== CD630_36730 – Stage 0 sporulation protein,DNA-binding protein Spo0J-like in Clostridioides difficile ==

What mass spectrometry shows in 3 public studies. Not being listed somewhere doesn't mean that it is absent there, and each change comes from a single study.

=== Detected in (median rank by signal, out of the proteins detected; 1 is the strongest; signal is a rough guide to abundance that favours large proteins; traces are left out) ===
cultured cells (Clostridioides difficile with Agathobacter rectalis) — no. 370 of 1700 (1 study)
cultured cells — no. 680 of 1600 (3 studies, 260 to 740)

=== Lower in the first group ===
Clostridioides difficile 630 grown anaerobically in mGAM medium | co-culture with Agathobacter rectalis vs mono-culture | 1.5x (n=4)